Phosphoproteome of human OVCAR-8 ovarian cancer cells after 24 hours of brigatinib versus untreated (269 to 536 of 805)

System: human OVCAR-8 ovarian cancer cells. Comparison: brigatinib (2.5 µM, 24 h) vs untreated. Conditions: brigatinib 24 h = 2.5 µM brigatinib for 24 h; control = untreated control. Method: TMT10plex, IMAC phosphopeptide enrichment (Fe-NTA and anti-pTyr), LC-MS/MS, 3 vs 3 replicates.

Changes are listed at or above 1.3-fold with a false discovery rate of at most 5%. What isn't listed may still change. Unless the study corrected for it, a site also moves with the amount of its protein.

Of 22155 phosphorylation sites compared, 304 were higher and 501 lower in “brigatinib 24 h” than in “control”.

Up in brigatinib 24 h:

| symbol | residue | protein id | protein name | fold |
| --- | --- | --- | --- | --- |
| ERCC5 | S341 | P28715 | DNA excision repair protein ERCC-5 | 1.7x |
| ERBB2 | Y1005 | P04626 | Receptor tyrosine-protein kinase erbB-2 | 1.6x |
| HJURP | S201 | Q8NCD3 | Holliday junction recognition protein | 1.6x |
| GPRIN1 | S615 | Q7Z2K8 | G protein-regulated inducer of neurite outgrowth 1 | 1.6x |
| SIPA1L3 | S1254 | O60292 | Signal-induced proliferation-associated 1-like protein 3 | 1.6x |
| PSRC1 | S122 | Q6PGN9 | Proline/serine-rich coiled-coil protein 1 | 1.6x |
| CIC | S1635 | Q96RK0 | Protein capicua homolog | 1.6x |
| CIC | T2290 | Q96RK0 | Protein capicua homolog | 1.6x |
| PARD3 | S187 | Q8TEW0 | Partitioning defective 3 homolog | 1.6x |
| AFF4 | S620 | Q9UHB7 | AF4/FMR2 family member 4 | 1.6x |
| BAZ1B | T380 | Q9UIG0 | Tyrosine-protein kinase BAZ1B | 1.6x |
| ARHGAP39 | S122 and/or S123 | Q9C0H5 | Rho GTPase-activating protein 39 | 1.6x |
| ATRX | S850 | P46100 | Transcriptional regulator ATRX | 1.6x |
| BAP1 | S369 | Q92560 | Ubiquitin carboxyl-terminal hydrolase BAP1 | 1.6x |
| SMC3 | S1065 | Q9UQE7 | Structural maintenance of chromosomes protein 3 | 1.6x |
| AFG2A | S274 | Q8NB90 | ATPase family gene 2 protein homolog A | 1.6x |
| MASTL | T519 | Q96GX5 | Serine/threonine-protein kinase greatwall | 1.6x |
| ZBTB38 | S947 | Q8NAP3 | Zinc finger and BTB domain-containing protein 38 | 1.6x |
| DDB2 | S26 | Q92466 | DNA damage-binding protein 2 | 1.6x |
| PRKAR1A | S83 | P10644 | cAMP-dependent protein kinase type I-alpha regulatory subunit | 1.6x |
| RABL6 | S641 | Q3YEC7 | Rab-like protein 6 | 1.6x |
| MAP2K2 | S30 | P36507 | Dual specificity mitogen-activated protein kinase kinase 2 | 1.6x |
| USP54 | S1164 | Q70EL1 | Ubiquitin carboxyl-terminal hydrolase 54 | 1.6x |
| TCF20 | S1262 | Q9UGU0 | Transcription factor 20 | 1.6x |
| ATXN7 | S840 | O15265 | Ataxin-7 | 1.6x |
| GTF3C2 | S165 and/or S167 | Q8WUA4 | General transcription factor 3C polypeptide 2 | 1.6x |
| TRIM37 | S758 | O94972 | E3 ubiquitin-protein ligase TRIM37 | 1.6x |
| OSBP | S382 | P22059 | Oxysterol-binding protein 1 | 1.6x |
| PHF3 | S1642 | Q92576 | PHD finger protein 3 | 1.6x |
| JDP2 | T148 | Q8WYK2 | Jun dimerization protein 2 | 1.6x |
| KHNYN | S10 | O15037 | Protein KHNYN | 1.6x |
| ANLN | S800 | Q9NQW6 | Anillin | 1.6x |
| SFSWAP | S868 | Q12872 | Splicing factor, suppressor of white-apricot homolog | 1.6x |
| ARMCX3 | S67 | Q9UH62 | Armadillo repeat-containing X-linked protein 3 | 1.6x |
| PIP5K1A | S458 | Q99755 | Phosphatidylinositol 4-phosphate 5-kinase type-1 alpha | 1.6x |
| CEP131 | T93 | Q9UPN4 | Centrosomal protein of 131 kDa | 1.6x |
| CBARP | S528 | Q8N350 | Voltage-dependent calcium channel beta subunit-associated regulatory protein | 1.6x |
| NEXN | S243 | Q0ZGT2 | Nexilin | 1.6x |
| HEXIM2 | S29 | Q96MH2 | Protein HEXIM2 | 1.6x |
| ING4 | S150 | Q9UNL4 | Inhibitor of growth protein 4 | 1.6x |
| TRPS1 | S157 | Q9UHF7 | Zinc finger transcription factor Trps1 | 1.6x |
| ATRX | S1156 | P46100 | Transcriptional regulator ATRX | 1.6x |
| PPP1R12B | S687 | O60237 | Protein phosphatase 1 regulatory subunit 12B | 1.6x |
| MAGI1 | S1395 | Q96QZ7 | Membrane-associated guanylate kinase, WW and PDZ domain-containing protein 1 | 1.6x |
| RING1 | S248 | Q06587 | E3 ubiquitin-protein ligase RING1 | 1.6x |
| PARN | T631 | O95453 | Poly(A)-specific ribonuclease PARN | 1.5x |
| SRRM2 | S1444 | Q9UQ35 | Serine/arginine repetitive matrix protein 2 | 1.5x |
| RERE | S613 | Q9P2R6 | Arginine-glutamic acid dipeptide repeats protein | 1.5x |
| FRYL | S1536 and/or S1547 | O94915 | Protein furry homolog-like | 1.5x |
| TBC1D23 | T562 | Q9NUY8 | TBC1 domain family member 23 | 1.5x |
| SIK2 | S576 | Q9H0K1 | Serine/threonine-protein kinase SIK2 | 1.5x |
| DDX3X | S131 | O00571 | ATP-dependent RNA helicase DDX3X | 1.5x |
| RAB31 | T38 | Q13636 | Ras-related protein Rab-31 | 1.5x |
| XRCC1 | S447 | P18887 | DNA repair protein XRCC1 | 1.5x |
| SRRM2 | S231 | Q9UQ35 | Serine/arginine repetitive matrix protein 2 | 1.5x |
| ARFGEF2 | S1528 | Q9Y6D5 | Brefeldin A-inhibited guanine nucleotide-exchange protein 2 | 1.5x |
| CAMSAP2 | S877 | Q08AD1 | Calmodulin-regulated spectrin-associated protein 2 | 1.5x |
| VCPIP1 | T761 | Q96JH7 | Deubiquitinating protein VCPIP1 | 1.5x |
| SRRM2 | S1110 | Q9UQ35 | Serine/arginine repetitive matrix protein 2 | 1.5x |
| NFYA | S326 | P23511 | Nuclear transcription factor Y subunit alpha | 1.5x |
| DLGAP5 | T661 | Q15398 | Disks large-associated protein 5 | 1.5x |
| PCM1 | S119 | Q15154 | Pericentriolar material 1 protein | 1.5x |
| CCDC88A | S1653 | Q3V6T2 | Girdin | 1.5x |
| ALKBH5 | S384 | Q6P6C2 | RNA demethylase ALKBH5 | 1.5x |
| JDP2 | S151 | Q8WYK2 | Jun dimerization protein 2 | 1.5x |
| UBA1 | S24 | P22314 | Ubiquitin-like modifier-activating enzyme 1 | 1.5x |
| H2BC5 | T5 | P58876 | Histone H2B type 1-D | 1.5x |
| MASTL | S452 | Q96GX5 | Serine/threonine-protein kinase greatwall | 1.5x |
| PDZD8 | S538 | Q8NEN9 | PDZ domain-containing protein 8 | 1.5x |
| USP54 | S671 | Q70EL1 | Ubiquitin carboxyl-terminal hydrolase 54 | 1.5x |
| ZBTB40 | S728 | Q9NUA8 | Zinc finger and BTB domain-containing protein 40 | 1.5x |
| RPRD1A | S156 | Q96P16 | Regulation of nuclear pre-mRNA domain-containing protein 1A | 1.5x |
| SRRM2 | S1103 | Q9UQ35 | Serine/arginine repetitive matrix protein 2 | 1.5x |
| COBLL1 | S788 | Q53SF7 | Cordon-bleu protein-like 1 | 1.5x |
| TBC1D15 | S675 | Q8TC07 | TBC1 domain family member 15 | 1.5x |
| MASTL | S453 | Q96GX5 | Serine/threonine-protein kinase greatwall | 1.5x |
| SLC4A1AP | S478 | Q9BWU0 | Kanadaptin | 1.5x |
| MAP1A | T1653 | P78559 | Microtubule-associated protein 1A | 1.5x |
| RALBP1 | S645 | Q15311 | RalA-binding protein 1 | 1.5x |
| TRPS1 | S1066 | Q9UHF7 | Zinc finger transcription factor Trps1 | 1.5x |
| SENP3 | S188 | Q9H4L4 | Sentrin-specific protease 3 | 1.5x |
| DOCK7 | S900 and/or S910 | Q96N67 | Dedicator of cytokinesis protein 7 | 1.5x |
| MIS18BP1 | S275 | Q6P0N0 | Mis18-binding protein 1 | 1.5x |
| PCNX3 | S1953 | Q9H6A9 | Pecanex-like protein 3 | 1.5x |
| RAP1GAP2 | S558 | Q684P5 | Rap1 GTPase-activating protein 2 | 1.5x |
| BCAR3 | Y117 | O75815 | Breast cancer anti-estrogen resistance protein 3 | 1.5x |
| SPAG9 | T217 | O60271 | C-Jun-amino-terminal kinase-interacting protein 4 | 1.5x |
| PARVA | S19 | Q9NVD7 | Alpha-parvin | 1.5x |
| PCNT | T2324 | O95613 | Pericentrin | 1.5x |
| SPEG | S390 | Q15772 | Striated muscle preferentially expressed protein kinase | 1.5x |
| ZBTB38 | S130 | Q8NAP3 | Zinc finger and BTB domain-containing protein 38 | 1.5x |
| EPB41L3 | S9 | Q9Y2J2 | Band 4.1-like protein 3 | 1.5x |
| ERBB3 | Y1328 | P21860 | Receptor tyrosine-protein kinase erbB-3 | 1.5x |
| SF3B2 | S362 | Q13435 | Splicing factor 3B subunit 2 | 1.4x |
| PKN3 | T508 | Q6P5Z2 | Serine/threonine-protein kinase N3 | 1.4x |
| SRRM2 | S741 | Q9UQ35 | Serine/arginine repetitive matrix protein 2 | 1.4x |
| RABL6 | S625 | Q3YEC7 | Rab-like protein 6 | 1.4x |
| XRCC1 | S266 | P18887 | DNA repair protein XRCC1 | 1.4x |
| MACF1 | S4496 | Q9UPN3 | Microtubule-actin cross-linking factor 1, isoforms 1/2/3/4/5 | 1.4x |
| CHAMP1 | S282 | Q96JM3 | Chromosome alignment-maintaining phosphoprotein 1 | 1.4x |
| CEP68 | Y482 | Q76N32 | Centrosomal protein of 68 kDa | 1.4x |
| ATXN1L | T330 | P0C7T5 | Ataxin-1-like | 1.4x |
| CTNNB1 | S191 | P35222 | Catenin beta-1 | 1.4x |
| ATF2 | S112 | P15336 | Cyclic AMP-dependent transcription factor ATF-2 | 1.4x |
| ODAD4 | S360 | Q96NG3 | Outer dynein arm-docking complex subunit 4 | 1.4x |
| SRRM2 | S1112 | Q9UQ35 | Serine/arginine repetitive matrix protein 2 | 1.4x |
| SYMPK | T1257 | Q92797 | Symplekin | 1.4x |
| PHF3 | S283 | Q92576 | PHD finger protein 3 | 1.4x |
| RFX5 | S10 | P48382 | DNA-binding protein RFX5 | 1.4x |
| GSE1 | S710 | Q14687 | Genetic suppressor element 1 | 1.4x |
| YJU2B | S332 | P13994 | Probable splicing factor YJU2B | 1.4x |
| METTL3 | S50 | Q86U44 | N(6)-adenosine-methyltransferase catalytic subunit METTL3 | 1.4x |
| MCM3 | S728 | P25205 | DNA replication licensing factor MCM3 | 1.4x |
| RECQL4 | S251 | O94761 | ATP-dependent DNA helicase Q4 | 1.4x |
| FAM171B | S436 | Q6P995 | Protein FAM171B | 1.4x |
| ELF4 | S188 | Q99607 | ETS-related transcription factor Elf-4 | 1.4x |
| SRRM2 | S1601 | Q9UQ35 | Serine/arginine repetitive matrix protein 2 | 1.4x |
| MTCL2 | S1255 | O94964 | Microtubule cross-linking factor 2 | 1.4x |
| TTK | S821 | P33981 | Dual specificity protein kinase TTK | 1.4x |
| PTK2 | S850 | Q05397 | Focal adhesion kinase 1 | 1.4x |
| KMT2A | S3529 | Q03164 | Histone-lysine N-methyltransferase 2A | 1.4x |
| AFDN | S1172 | P55196 | Afadin | 1.4x |
| ADD3 | S681 | Q9UEY8 | Gamma-adducin | 1.4x |
| EPB41L5 | S517 | Q9HCM4 | Band 4.1-like protein 5 | 1.4x |
| TACC2 | S2317 | O95359 | Transforming acidic coiled-coil-containing protein 2 | 1.4x |
| ANKRD26 | S631 | Q9UPS8 | Ankyrin repeat domain-containing protein 26 | 1.4x |
| YEATS2 | S575 | Q9ULM3 | YEATS domain-containing protein 2 | 1.4x |
| SLC4A1AP | S658 | Q9BWU0 | Kanadaptin | 1.4x |
| ARRB1 | S412 | P49407 | Beta-arrestin-1 | 1.4x |
| NFAT5 | S561 | O94916 | Nuclear factor of activated T-cells 5 | 1.4x |
| MAP2K2 | S23 | P36507 | Dual specificity mitogen-activated protein kinase kinase 2 | 1.4x |
| SASH1 | S320 | O94885 | SAM and SH3 domain-containing protein 1 | 1.4x |
| ATRX | S598 | P46100 | Transcriptional regulator ATRX | 1.4x |
| MMACHC | S245 | Q9Y4U1 | Cyanocobalamin reductase / alkylcobalamin dealkylase | 1.4x |

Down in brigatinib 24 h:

| symbol | residue | protein id | protein name | fold |
| --- | --- | --- | --- | --- |
| HUWE1 | S2370 | Q7Z6Z7 | E3 ubiquitin-protein ligase HUWE1 | 2.4x |
| KDM2B | S951 | Q8NHM5 | Lysine-specific demethylase 2B | 2.4x |
| DLC1 | S535 | Q96QB1 | Rho GTPase-activating protein 7 | 2.4x |
| MYH10 | T1960 | P35580 | Myosin-10 | 2.4x |
| NEK11 | Y29 | Q8NG66 | Serine/threonine-protein kinase Nek11 | 2.4x |
| EXOC8 | S19 | Q8IYI6 | Exocyst complex component 8 | 2.4x |
| KIAA1143 | S146 | Q96AT1 | Uncharacterized protein KIAA1143 | 2.4x |
| AHNAK | S5737 | Q09666 | Neuroblast differentiation-associated protein AHNAK | 2.4x |
| NFIC | S275 | P08651 | Nuclear factor 1 C-type | 2.4x |
| MTFR1 | S290 | Q15390 | Mitochondrial fission regulator 1 | 2.4x |
| WASL | Y256 | O00401 | Actin nucleation-promoting factor WASL | 2.4x |
| MPRIP | S625 | Q6WCQ1 | Myosin phosphatase Rho-interacting protein | 2.3x |
| NEDD9 | Y629 | Q14511 | Enhancer of filamentation 1 | 2.3x |
| MICAL3 | S984 | Q7RTP6 | [F-actin]-monooxygenase MICAL3 | 2.3x |
| EEIG2 | S228 | Q5T8I3 | EEIG family member 2 | 2.3x |
| IRS2 | S608 | Q9Y4H2 | Insulin receptor substrate 2 | 2.3x |
| FOSL1 | T267 | P15407 | Fos-related antigen 1 | 2.3x |
| DLC1 | S526 | Q96QB1 | Rho GTPase-activating protein 7 | 2.3x |
| LRRFIP1 | S66 | Q32MZ4 | Leucine-rich repeat flightless-interacting protein 1 | 2.3x |
| RANBP1 | S60 | P43487 | Ran-specific GTPase-activating protein | 2.3x |
| PLCG1 | S1263 | P19174 | 1-phosphatidylinositol 4,5-bisphosphate phosphodiesterase gamma-1 | 2.3x |
| NFIC | S487 | P08651 | Nuclear factor 1 C-type | 2.3x |
| TNK2 | Y827 | Q07912 | Activated CDC42 kinase 1 | 2.3x |
| MARK4 | S26 | Q96L34 | MAP/microtubule affinity-regulating kinase 4 | 2.3x |
| TRIO | S1525 | O75962 | Triple functional domain protein | 2.3x |
| BMP2K | S1029 | Q9NSY1 | BMP-2-inducible protein kinase | 2.3x |
| RIN1 | Y632 | Q13671 | Ras and Rab interactor 1 | 2.3x |
| UBE4B | S105 | O95155 | Ubiquitin conjugation factor E4 B | 2.3x |
| EIF4B | S442 and/or T450 | P23588 | Eukaryotic translation initiation factor 4B | 2.3x |
| MARCKS | S101 | P29966 | Myristoylated alanine-rich C-kinase substrate | 2.3x |
| USP8 | S641 | P40818 | Ubiquitin carboxyl-terminal hydrolase 8 | 2.3x |
| GAPVD1 | S902 | Q14C86 | GTPase-activating protein and VPS9 domain-containing protein 1 | 2.3x |
| SMCO1 | T35 | Q147U7 | Single-pass membrane and coiled-coil domain-containing protein 1 | 2.3x |
| ACIN1 | S815 | Q9UKV3 | Apoptotic chromatin condensation inducer in the nucleus | 2.3x |
| GPSM1 | S492 | Q86YR5 | G-protein-signaling modulator 1 | 2.3x |
| MLH1 | S388 | P40692 | DNA mismatch repair protein Mlh1 | 2.3x |
| MARCKSL1 | S36 | P49006 | MARCKS-related protein | 2.3x |
| BZW1 | S391 | Q7L1Q6 | eIF5-mimic protein 2 | 2.3x |
| ZNF644 | S575 | Q9H582 | Zinc finger protein 644 | 2.2x |
| ALKBH5 | S379 | Q6P6C2 | RNA demethylase ALKBH5 | 2.2x |
| WDR47 | T6 | O94967 | WD repeat-containing protein 47 | 2.2x |
| RGS14 | S288 | O43566 | Regulator of G-protein signaling 14 | 2.2x |
| ALKBH5 | S371 | Q6P6C2 | RNA demethylase ALKBH5 | 2.2x |
| TBC1D4 | S569 | O60343 | TBC1 domain family member 4 | 2.2x |
| ANLN | S661 | Q9NQW6 | Anillin | 2.2x |
| STXBP5 | S137 | Q5T5C0 | Syntaxin-binding protein 5 | 2.2x |
| LPIN1 | S298 | Q14693 | Phosphatidate phosphatase LPIN1 | 2.2x |
| CD2AP | S233 | Q9Y5K6 | CD2-associated protein | 2.2x |
| SLC9A1 | S703 | P19634 | Sodium/hydrogen exchanger 1 | 2.2x |
| FARP1 | S424 | Q9Y4F1 | FERM, ARHGEF and pleckstrin domain-containing protein 1 | 2.2x |
| EPHA2 | T898 | P29317 | Ephrin type-A receptor 2 | 2.2x |
| PRPF6 | S143 | O94906 | Pre-mRNA-processing factor 6 | 2.2x |
| NELFE | S165 | P18615 | Negative elongation factor E | 2.2x |
| DENND5A | S193 | Q6IQ26 | DENN domain-containing protein 5A | 2.2x |
| CTPS1 | S587 | P17812 | CTP synthase 1 | 2.2x |
| ITPRID2 | S665 | P28290 | Protein ITPRID2 | 2.2x |
| DNAJC9 | S109 | Q8WXX5 | DnaJ homolog subfamily C member 9 | 2.2x |
| HKDC1 | T183 and/or T190 | Q2TB90 | Hexokinase HKDC1 | 2.1x |
| EPHA2 | S901 | P29317 | Ephrin type-A receptor 2 | 2.1x |
| PDS5B | S1176 | Q9NTI5 | Sister chromatid cohesion protein PDS5 homolog B | 2.1x |
| NSD1 | S502 and/or S503 | Q96L73 | Histone-lysine N-methyltransferase, H3 lysine-36 specific | 2.1x |
| BOD1L1 | T733 | Q8NFC6 | Biorientation of chromosomes in cell division protein 1-like 1 | 2.1x |
| CEP170 | S450 | Q5SW79 | Centrosomal protein of 170 kDa | 2.1x |
| RPS6 | S240 | P62753 | Small ribosomal subunit protein eS6 | 2.1x |
| MYH10 | S1952 | P35580 | Myosin-10 | 2.1x |
| AHNAK | S5110 | Q09666 | Neuroblast differentiation-associated protein AHNAK | 2.1x |
| EVL | S331 | Q9UI08 | Ena/VASP-like protein | 2.1x |
| TPD52L1 | S149 | Q16890 | Tumor protein D53 | 2.1x |
| LMO7 | S246 | Q8WWI1 | LIM domain only protein 7 | 2.1x |
| NHERF1 | S269 | O14745 | Na(+)/H(+) exchange regulatory cofactor NHE-RF1 | 2.1x |
| TNS1 | Y1430 | Q9HBL0 | Tensin-1 | 2.1x |
| CAVIN1 | S237 | Q6NZI2 | Caveolae-associated protein 1 | 2.1x |
| FOXP4 | S442 | Q8IVH2 | Forkhead box protein P4 | 2.1x |
| USP14 | S143 | P54578 | Ubiquitin carboxyl-terminal hydrolase 14 | 2.1x |
| STK10 | T952 | O94804 | Serine/threonine-protein kinase 10 | 2.1x |
| SASH1 | S137 | O94885 | SAM and SH3 domain-containing protein 1 | 2.1x |
| PKN2 | S903 | Q16513 | Serine/threonine-protein kinase N2 | 2.1x |
| VPS50 | S585 | Q96JG6 | Syndetin | 2.1x |
| AFDN | S239 | P55196 | Afadin | 2x |
| PTPDC1 | S438 | A2A3K4 | Protein tyrosine phosphatase domain-containing protein 1 | 2x |
| CMAS | Y303 | Q8NFW8 | N-acylneuraminate cytidylyltransferase | 2x |
| BCAR3 | S78 | O75815 | Breast cancer anti-estrogen resistance protein 3 | 2x |
| TNKS1BP1 | S836 | Q9C0C2 | 182 kDa tankyrase-1-binding protein | 2x |
| HGS | Y289 | O14964 | Hepatocyte growth factor-regulated tyrosine kinase substrate | 2x |
| AFDN | S240 | P55196 | Afadin | 2x |
| CTNND1 | S320 | O60716 | Catenin delta-1 | 2x |
| ACIN1 | S384 | Q9UKV3 | Apoptotic chromatin condensation inducer in the nucleus | 2x |
| PROSER2 | S212 | Q86WR7 | Proline and serine-rich protein 2 | 2x |
| GIT2 | S415 | Q14161 | ARF GTPase-activating protein GIT2 | 2x |
| BCL2L12 | S159 | Q9HB09 | Bcl-2-like protein 12 | 2x |
| PRKAB2 | S39 and/or T40 | O43741 | 5'-AMP-activated protein kinase subunit beta-2 | 2x |
| FAM83H | S1025 | Q6ZRV2 | Protein FAM83H | 2x |
| TTC4 | S267 | O95801 | Tetratricopeptide repeat protein 4 | 2x |
| DOCK4 | S1769 | Q8N1I0 | Dedicator of cytokinesis protein 4 | 2x |
| CDC42EP1 | S353 | Q00587 | Cdc42 effector protein 1 | 2x |
| HNRNPA1 | S199 | P09651 | Heterogeneous nuclear ribonucleoprotein A1 | 2x |
| MYO9B | S1354 | Q13459 | Unconventional myosin-IXb | 2x |
| GRAMD2B | S72 | Q96HH9 | GRAM domain-containing protein 2B | 2x |
| MELK | S356 | Q14680 | Maternal embryonic leucine zipper kinase | 2x |
| PEAK1 | Y531 | Q9H792 | Inactive tyrosine-protein kinase PEAK1 | 2x |
| DNMBP | S1379 | Q6XZF7 | Dynamin-binding protein | 2x |
| AHNAK | S5780 | Q09666 | Neuroblast differentiation-associated protein AHNAK | 2x |
| VAPB | T164 | O95292 | Vesicle-associated membrane protein-associated protein B/C | 2x |
| RBL1 | T385 | P28749 | Retinoblastoma-like protein 1 | 2x |
| VPS13B | T3051 and/or S3052 | Q7Z7G8 | Intermembrane lipid transfer protein VPS13B | 2x |
| PALM2AKAP2 | S979 | Q9Y2D5 | PALM2-AKAP2 fusion protein | 2x |
| FLNA | S968 | P21333 | Filamin-A | 2x |
| INA | S469 | Q16352 | Alpha-internexin | 1.9x |
| LIMA1 | S369 | Q9UHB6 | LIM domain and actin-binding protein 1 | 1.9x |
| TRIO | T2630 | O75962 | Triple functional domain protein | 1.9x |
| PPFIA1 | S668 | Q13136 | Liprin-alpha-1 | 1.9x |
| GIT2 | S421 | Q14161 | ARF GTPase-activating protein GIT2 | 1.9x |
| CEP192 | S580 | Q8TEP8 | Centrosomal protein of 192 kDa | 1.9x |
| PACSIN3 | S383 | Q9UKS6 | Protein kinase C and casein kinase substrate in neurons protein 3 | 1.9x |
| LIMA1 | S371 and/or S373 | Q9UHB6 | LIM domain and actin-binding protein 1 | 1.9x |
| CRK | Y136 | P46108 | Adapter molecule crk | 1.9x |
| NES | S1347 | P48681 | Nestin | 1.9x |
| GPSM1 | S413 | Q86YR5 | G-protein-signaling modulator 1 | 1.9x |
| HSPA4L | S579 | O95757 | Heat shock 70 kDa protein 4L | 1.9x |
| AFDN | S246 | P55196 | Afadin | 1.9x |
| MPRIP | S619 | Q6WCQ1 | Myosin phosphatase Rho-interacting protein | 1.9x |
| ARFGEF2 | S277 | Q9Y6D5 | Brefeldin A-inhibited guanine nucleotide-exchange protein 2 | 1.9x |
| ERBIN | S1286 | Q96RT1 | Erbin | 1.9x |
| SMARCC1 | S357 | Q92922 | SWI/SNF complex subunit SMARCC1 | 1.9x |
| VPS13C | S737 | Q709C8 | Intermembrane lipid transfer protein VPS13C | 1.9x |
| PPP1R15A | S143 | O75807 | Protein phosphatase 1 regulatory subunit 15A | 1.9x |
| CRACR2A | S473 | Q9BSW2 | EF-hand calcium-binding domain-containing protein 4B | 1.9x |
| ARHGEF11 | S1295 | O15085 | Rho guanine nucleotide exchange factor 11 | 1.9x |
| FOSL1 | S265 | P15407 | Fos-related antigen 1 | 1.9x |
| EHBP1L1 | S734 | Q8N3D4 | EH domain-binding protein 1-like protein 1 | 1.9x |
| TSC1 | S332 | Q92574 | Hamartin | 1.9x |
| ANLN | S561 | Q9NQW6 | Anillin | 1.9x |
| FARP1 | S878 | Q9Y4F1 | FERM, ARHGEF and pleckstrin domain-containing protein 1 | 1.9x |
| BCAR3 | S83 | O75815 | Breast cancer anti-estrogen resistance protein 3 | 1.9x |